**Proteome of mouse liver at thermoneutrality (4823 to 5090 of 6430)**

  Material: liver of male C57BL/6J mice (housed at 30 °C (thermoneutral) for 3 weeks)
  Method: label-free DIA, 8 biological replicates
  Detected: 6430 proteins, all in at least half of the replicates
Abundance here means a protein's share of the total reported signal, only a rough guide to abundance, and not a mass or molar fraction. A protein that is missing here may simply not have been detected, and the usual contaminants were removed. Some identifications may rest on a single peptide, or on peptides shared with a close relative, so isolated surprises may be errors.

gene_name	description	abundance (ppm)	found_in
Irf2bpl	Probable E3 ubiquitin-protein ligase IRF2BPL	5.1	8/8
Myorg	Myogenesis-regulating glycosidase	5.1	8/8
Bud31	Protein BUD31 homolog	5.1	8/8
Retreg2	Reticulophagy regulator 2	5.1	8/8
Arrb2	Beta-arrestin-2	5.1	8/8
Vps33b	Vacuolar protein sorting-associated protein 33B	5.1	8/8
Gdap2	Ganglioside-induced differentiation-associated protein 2	5.1	8/8
Slc30a7	Zinc transporter 7	5.1	8/8
Stxbp1	Syntaxin-binding protein 1	5.1	8/8
Gyg1	Glycogenin-1	5.1	8/8
Trmt1	tRNA (guanine(26)-N(2))-dimethyltransferase	5	8/8
Irf2bp1	Interferon regulatory factor 2-binding protein 1	5	7/8
Utp14a	U3 small nucleolar RNA-associated protein 14 homolog A	5	8/8
Vrk1	Serine/threonine-protein kinase VRK1	5	8/8
Mtm1	Myotubularin	5	8/8
Slc46a3	Lysosomal proton-coupled steroid conjugate and bile acid symporter SLC46A3	5	8/8
Dynlt3	Dynein light chain Tctex-type 3	5	8/8
Man1a2	Mannosyl-oligosaccharide 1,2-alpha-mannosidase IB	5	8/8
Frg1	Protein FRG1	5	8/8
Oas1b	Inactive 2'-5'-oligoadenylate synthase 1B	5	5/8
Akap9	A-kinase anchor protein 9	5	8/8
Pals1	Protein PALS1	5	8/8
Cmc1	COX assembly mitochondrial protein homolog	5	8/8
Tyk2	Non-receptor tyrosine-protein kinase TYK2	5	7/8
Cox16	Cytochrome c oxidase assembly protein COX16 homolog, mitochondrial	5	8/8
Mtatp6	ATP synthase F(0) complex subunit a	5	8/8
Cdc26	Anaphase-promoting complex subunit CDC26	5	8/8
Ncbp3	Nuclear cap-binding protein subunit 3	5	8/8
Mrpl20	Large ribosomal subunit protein bL20m	5	8/8
Kank3	KN motif and ankyrin repeat domain-containing protein 3	5	8/8
Rnf11	RING finger protein 11	5	8/8
Notch2	Neurogenic locus notch homolog protein 2	5	8/8
Chtop	Chromatin target of PRMT1 protein	5	8/8
Tlcd2	TLC domain-containing protein 2	5	7/8
Ppp3ca	Protein phosphatase 3 catalytic subunit alpha	5	8/8
Znf219	Zinc finger protein 219	5	8/8
Prpf38b	Pre-mRNA-splicing factor 38B	5	8/8
Endod1	Endonuclease domain-containing 1 protein	5	8/8
Wars2	Tryptophan--tRNA ligase, mitochondrial	5	8/8
P01654	Ig kappa chain V-III region PC 2880/PC 1229	5	6/8
Proser2	Proline and serine-rich protein 2	5	8/8
Mtmr1	Phosphatidylinositol-3-phosphate phosphatase MTMR1	5	8/8
Dlgap4	Disks large-associated protein 4	5	8/8
Gpkow	G-patch domain and KOW motifs-containing protein	5	8/8
Mea1	Male-enhanced antigen 1	5	6/8
Prp4k	Serine/threonine-protein kinase PRP4 homolog	5	8/8
Nup107	Nuclear pore complex protein Nup107	5	8/8
Srbd1	S1 RNA-binding domain-containing protein 1	5	8/8
Irs1	Insulin receptor substrate 1	5	8/8
Aven	Cell death regulator Aven	5	8/8
Mlkl	Mixed lineage kinase domain-like protein	5	8/8
Mkrn2	E3 ubiquitin-protein ligase makorin-2	4.9	8/8
Tiam2	Rho guanine nucleotide exchange factor TIAM2	4.9	8/8
Wdr89	WD repeat-containing protein 89	4.9	8/8
Dmtn	Dematin	4.9	8/8
Scaf8	SR-related and CTD-associated factor 8	4.9	8/8
Thoc6	THO complex subunit 6 homolog	4.9	6/8
Specc1l	Cytospin-A	4.9	8/8
Cxxc1	CXXC-type zinc finger protein 1	4.9	8/8
Rnf31	E3 ubiquitin-protein ligase RNF31	4.9	8/8
Rhag	Ammonium transporter Rh type A	4.9	8/8
Slc27a1	Long-chain fatty acid transport protein 1	4.9	8/8
Slx9	Ribosome biogenesis protein SLX9 homolog	4.9	8/8
Lsm2	U6 snRNA-associated Sm-like protein LSm2	4.9	8/8
N4bp2l1	NEDD4-binding protein 2-like 1	4.9	8/8
Tmem129	E3 ubiquitin-protein ligase TM129	4.9	8/8
Tmem87b	Transmembrane protein 87B	4.9	8/8
Ttc27	Tetratricopeptide repeat protein 27	4.9	8/8
Gatm	Glycine amidinotransferase, mitochondrial	4.9	8/8
Tmem230	Transmembrane protein 230	4.9	7/8
Nbea/Lrba	Neurobeachin	4.9	8/8
Wdr7	WD repeat-containing protein 7	4.9	8/8
Vcam1	Vascular cell adhesion protein 1	4.9	8/8
Ggt6	Glutathione hydrolase 6	4.9	8/8
Igkv5-48	Immunoglobulin kappa variable 5-48	4.8	7/8
St3gal5	Lactosylceramide alpha-2,3-sialyltransferase	4.8	8/8
Plod1	Procollagen-lysine,2-oxoglutarate 5-dioxygenase 1	4.8	8/8
Bcr	Breakpoint cluster region protein	4.8	8/8
Rtf2	Replication termination factor 2	4.8	8/8
Pemt	Phosphatidylethanolamine N-methyltransferase	4.8	7/8
Agap3	Arf-GAP with GTPase, ANK repeat and PH domain-containing protein 3	4.8	8/8
Ifit1	Antiviral innate immune response effector IFIT1	4.8	8/8
Stk11	Serine/threonine-protein kinase STK11	4.8	7/8
Gpr89	Golgi pH regulator	4.8	8/8
Cep43	Centrosomal protein 43	4.8	7/8
Tep1	Telomerase protein component 1	4.8	8/8
Nes	Nestin	4.8	8/8
Tmem177	Transmembrane protein 177	4.8	8/8
Polr2i	DNA-directed RNA polymerase II subunit RPB9	4.8	8/8
Rnaseh2c	Ribonuclease H2 subunit C	4.8	8/8
Mafg	Transcription factor MafG	4.7	8/8
Nagpa	N-acetylglucosamine-1-phosphodiester alpha-N-acetylglucosaminidase	4.7	8/8
Plod3	Multifunctional procollagen lysine hydroxylase and glycosyltransferase LH3	4.7	7/8
Mettl9	Protein-L-histidine N-pros-methyltransferase	4.7	8/8
Tmem63b	Mechanosensitive cation channel TMEM63B	4.7	8/8
Dda1	DET1- and DDB1-associated protein 1	4.7	8/8
Tmem165	Putative divalent cation/proton antiporter TMEM165	4.7	7/8
Cdk2	Cyclin-dependent kinase 2	4.7	8/8
Lamtor2	Ragulator complex protein LAMTOR2	4.7	8/8
Uevld	Ubiquitin-conjugating enzyme E2 variant 3	4.7	8/8
Dhrsx	Polyprenol dehydrogenase	4.7	8/8
Snrpf	Small nuclear ribonucleoprotein F	4.7	8/8
Ovca2	Esterase OVCA2	4.7	6/8
Epb41l1	Band 4.1-like protein 1	4.7	8/8
Ralgapa2	Ral GTPase-activating protein subunit alpha-2	4.7	8/8
Gabpa	GA-binding protein alpha chain	4.7	8/8
Mfsd3	Major facilitator superfamily domain-containing protein 3	4.7	8/8
Ythdc2	3'-5' RNA helicase YTHDC2	4.7	8/8
Bysl	Bystin	4.7	8/8
Dalrd3	DALR anticodon-binding domain-containing protein 3	4.7	8/8
Zmiz1	Zinc finger MIZ domain-containing protein 1	4.7	8/8
Arhgap12	Rho GTPase-activating protein 12	4.7	8/8
Bok	Bcl-2-related ovarian killer protein	4.7	7/8
Stag1	Cohesin subunit SA-1	4.7	8/8
Iqsec1	IQ motif and SEC7 domain-containing protein 1	4.7	8/8
Srek1	Splicing regulatory glutamine/lysine-rich protein 1	4.7	8/8
Ubl7	Ubiquitin-like protein 7	4.7	8/8
Slc35a1	CMP-sialic acid transporter	4.7	7/8
Epn2	Epsin-2	4.7	8/8
Ptprc	Receptor-type tyrosine-protein phosphatase C	4.7	8/8
Rab4b	Ras-related protein Rab-4B	4.7	8/8
Steep1	STING ER exit protein	4.6	8/8
Cnot9	CCR4-NOT transcription complex subunit 9	4.6	8/8
Prkca	Protein kinase C alpha type	4.6	8/8
Arhgap29	Rho GTPase-activating protein 29	4.6	8/8
Rpf2	Ribosome production factor 2 homolog	4.6	8/8
Foxred1	FAD-dependent oxidoreductase domain-containing protein 1	4.6	8/8
Tdrp	Testis development-related protein	4.6	8/8
Fpgs	Folylpolyglutamate synthase, mitochondrial	4.6	7/8
Gdpgp1	GDP-D-glucose phosphorylase 1	4.6	8/8
B1ARW8	Uncharacterized protein C1orf122 homolog	4.6	8/8
Smoc1	SPARC-related modular calcium-binding protein 1	4.6	8/8
Znf330	Zinc finger protein 330	4.6	8/8
Rsl24d1	Probable ribosome biogenesis protein RLP24	4.6	7/8
Msl1	Male-specific lethal 1 homolog	4.6	6/8
Phlda1	Pleckstrin homology-like domain family A member 1	4.6	8/8
Alas1	5-aminolevulinate synthase, non-specific, mitochondrial	4.6	8/8
Atp6ap1	V-type proton ATPase subunit S1	4.6	8/8
Magi3	Membrane-associated guanylate kinase, WW and PDZ domain-containing protein 3	4.6	8/8
Hip1/Hip1r	Huntingtin-interacting protein 1	4.6	8/8
Cpeb4	Cytoplasmic polyadenylation element-binding protein 4	4.6	8/8
Fgd4	FYVE, RhoGEF and PH domain-containing protein 4	4.6	8/8
Rnf149	E3 ubiquitin-protein ligase RNF149	4.6	8/8
Inppl1	Phosphatidylinositol 3,4,5-trisphosphate 5-phosphatase 2	4.6	8/8
Tmem106b	Transmembrane protein 106B	4.6	8/8
Eif1ax	Eukaryotic translation initiation factor 1A, X-chromosomal	4.5	7/8
Pofut1	GDP-fucose protein O-fucosyltransferase 1	4.5	8/8
Nup188	Nucleoporin NUP188	4.5	8/8
Slc22a7	Solute carrier family 22 member 7	4.5	7/8
Ncor2	Nuclear receptor corepressor 2	4.5	8/8
Aaas	Aladin	4.5	8/8
Aasdhppt	L-aminoadipate-semialdehyde dehydrogenase-phosphopantetheinyl transferase	4.5	8/8
Ankrd40	Ankyrin repeat domain-containing protein 40	4.5	8/8
Pag1	Phosphoprotein associated with glycosphingolipid-enriched microdomains 1	4.5	8/8
Smurf2/Nedd4/Nedd4l/…	E3 ubiquitin-protein ligase SMURF2	4.5	8/8
Unc93b1	Protein unc-93 homolog B1	4.5	8/8
Sh3kbp1	SH3 domain-containing kinase-binding protein 1	4.5	6/8
Mnat1	CDK-activating kinase assembly factor MAT1	4.5	8/8
Uckl1	Uridine-cytidine kinase-like 1	4.5	8/8
Gfra1	GDNF family receptor alpha-1	4.5	8/8
Chmp6	Charged multivesicular body protein 6	4.5	8/8
Ipo11	Importin-11	4.5	8/8
Gnl3	Guanine nucleotide-binding protein-like 3	4.5	8/8
Tpd52l1	Tumor protein D53	4.5	8/8
Als2cl	ALS2 C-terminal-like protein	4.5	8/8
Rictor	Rapamycin-insensitive companion of mTOR	4.5	8/8
Tgfb1i1	Transforming growth factor beta-1-induced transcript 1 protein	4.5	8/8
Mphosph10	U3 small nucleolar ribonucleoprotein protein MPP10	4.5	8/8
Gorasp1	Golgi reassembly-stacking protein 1	4.4	8/8
Cog6	Conserved oligomeric Golgi complex subunit 6	4.4	8/8
Fmod	Fibromodulin	4.4	8/8
Git1	ARF GTPase-activating protein GIT1	4.4	8/8
Dym	Dymeclin	4.4	8/8
Myadm	Myeloid-associated differentiation marker	4.4	8/8
Rbbp5	Retinoblastoma-binding protein 5	4.4	8/8
Kif2a	Kinesin-like protein KIF2A	4.4	8/8
Arsg	Arylsulfatase G	4.4	7/8
Pex12	Peroxisome assembly protein 12	4.4	8/8
Dlc1	Rho GTPase-activating protein 7	4.4	8/8
Fen1	Flap endonuclease 1	4.4	8/8
Hspa12a	Heat shock 70 kDa protein 12A	4.4	8/8
Tab1	TGF-beta-activated kinase 1 and MAP3K7-binding protein 1	4.4	8/8
P01843	Ig lambda-1 chain C region	4.4	8/8
Pja1	E3 ubiquitin-protein ligase Praja-1	4.4	8/8
Fbxl8	F-box/LRR-repeat protein 8	4.4	8/8
Twsg1	Twisted gastrulation protein homolog 1	4.4	7/8
Ppp1r14a	Protein phosphatase 1 regulatory subunit 14A	4.4	7/8
Arl6ip4	ADP-ribosylation factor-like protein 6-interacting protein 4	4.4	8/8
Mob3b	MOB kinase activator 3B	4.4	8/8
Polg2	DNA polymerase subunit gamma-2	4.4	8/8
Tmbim1	Protein lifeguard 3	4.4	8/8
IntS13	Integrator complex subunit 13	4.4	7/8
P01636	Ig kappa chain V-V region MOPC 149	4.4	5/8
Usp40	Ubiquitin carboxyl-terminal hydrolase 40	4.4	8/8
Rfc2	Replication factor C subunit 2	4.4	8/8
Ccdc91	Coiled-coil domain-containing protein 91	4.4	8/8
Ubr3	E3 ubiquitin-protein ligase UBR3	4.4	8/8
Sft2d2	Vesicle transport protein SFT2B	4.3	8/8
Slc15a4	Solute carrier family 15 member 4	4.3	8/8
Diaph2	Protein diaphanous homolog 2	4.3	8/8
Nelfcd	Negative elongation factor D	4.3	8/8
Nop9	Nucleolar protein 9	4.3	8/8
RtcA	RNA 3'-terminal phosphate cyclase	4.3	8/8
Ints7	Integrator complex subunit 7	4.3	8/8
Necab1	N-terminal EF-hand calcium-binding protein 1	4.3	8/8
Slc35e1	Solute carrier family 35 member E1	4.3	8/8
Actr3b	Actin-related protein 3B	4.3	6/8
Mvb12a	Multivesicular body subunit 12A	4.3	7/8
Yipf6	Protein YIPF6	4.3	8/8
Kdelr2	ER lumen protein-retaining receptor 2	4.3	8/8
Fam241b	Protein FAM241B	4.3	8/8
Slc22a23	Solute carrier family 22 member 23	4.3	8/8
Gigyf1	GRB10-interacting GYF protein 1	4.3	8/8
Bfar	Bifunctional apoptosis regulator	4.3	8/8
Mlst8	Target of rapamycin complex subunit LST8	4.3	8/8
Eef1akmt1	EEF1A lysine methyltransferase 1	4.3	7/8
Eif4e2	Eukaryotic translation initiation factor 4E type 2	4.3	8/8
Creb3l3	Cyclic AMP-responsive element-binding protein 3-like protein 3	4.3	8/8
Mblac2	Acyl-coenzyme A thioesterase MBLAC2	4.3	8/8
Csf1r	Macrophage colony-stimulating factor 1 receptor	4.2	8/8
Sparc	SPARC	4.2	8/8
Wdr45b	WD repeat domain phosphoinositide-interacting protein 3	4.2	8/8
Fhl3	Four and a half LIM domains protein 3	4.2	8/8
Prkd2	Serine/threonine-protein kinase D2	4.2	8/8
Erbb3	Receptor tyrosine-protein kinase erbB-3	4.2	8/8
Cyb5r1	NADH-cytochrome b5 reductase 1	4.2	8/8
Pycard	Apoptosis-associated speck-like protein containing a CARD	4.2	8/8
Plekho2	Pleckstrin homology domain-containing family O member 2	4.2	8/8
Cyp2b10	Cytochrome P450 2B10	4.2	6/8
Clcn3	H(+)/Cl(-) exchange transporter 3	4.2	8/8
F11	Coagulation factor XI	4.2	8/8
Tmem259	Membralin	4.2	6/8
Edc3	Enhancer of mRNA-decapping protein 3	4.2	8/8
C1ra	Complement C1r-A subcomponent	4.2	8/8
Q8C3W1	Uncharacterized protein C1orf198 homolog	4.2	8/8
Mcmbp	Mini-chromosome maintenance complex-binding protein	4.2	8/8
Elmo2/Elmo1	Engulfment and cell motility protein 2	4.2	8/8
Gsk3a	Glycogen synthase kinase-3 alpha	4.2	8/8
Hyal2	Hyaluronidase-2	4.2	8/8
Eef2k	Eukaryotic elongation factor 2 kinase	4.2	8/8
Mrm2	rRNA methyltransferase 2, mitochondrial	4.2	8/8
Ift25	Intraflagellar transport protein 25 homolog	4.2	8/8
Polr2g	DNA-directed RNA polymerase II subunit RPB7	4.1	7/8
Hyal1	Hyaluronidase-1	4.1	8/8
Irak4	Interleukin-1 receptor-associated kinase 4	4.1	8/8
Adnp	Activity-dependent neuroprotector homeobox protein	4.1	8/8
Dido1	Death-inducer obliterator 1	4.1	8/8
Cdc16	Cell division cycle protein 16 homolog	4.1	8/8
Fam32a	Protein FAM32A	4.1	7/8
Psmg3	Proteasome assembly chaperone 3	4.1	8/8
Saysd1	SAYSvFN domain-containing protein 1	4.1	8/8
Raf1	RAF proto-oncogene serine/threonine-protein kinase	4.1	8/8
Psd3	PH and SEC7 domain-containing protein 3	4.1	8/8
Isca1	Iron-sulfur cluster assembly 1 homolog, mitochondrial	4.1	8/8
Nrbp2	Nuclear receptor-binding protein 2	4.1	8/8
Mettl13	eEF1A lysine and N-terminal methyltransferase	4.1	8/8
Ftsj3	pre-rRNA 2'-O-ribose RNA methyltransferase FTSJ3	4.1	8/8
Psen1/Psen2	Presenilin-1	4.1	8/8
Adam17	Disintegrin and metalloproteinase domain-containing protein 17	4.1	8/8
Eml3	Echinoderm microtubule-associated protein-like 3	4.1	8/8
Fyn/Yes1	Tyrosine-protein kinase Fyn	4.1	8/8
Tprkb	EKC/KEOPS complex subunit Tprkb	4.1	8/8
Gpat4	Glycerol-3-phosphate acyltransferase 4	4.1	8/8
Asap1	Arf-GAP with SH3 domain, ANK repeat and PH domain-containing protein 1	4.1	8/8
Wtap	Pre-mRNA-splicing regulator WTAP	4.1	8/8
Mapt	Microtubule-associated protein tau	4.1	8/8
Paxx	Protein PAXX	4.1	8/8
Gvin1	Interferon-induced very large GTPase 1	4.1	8/8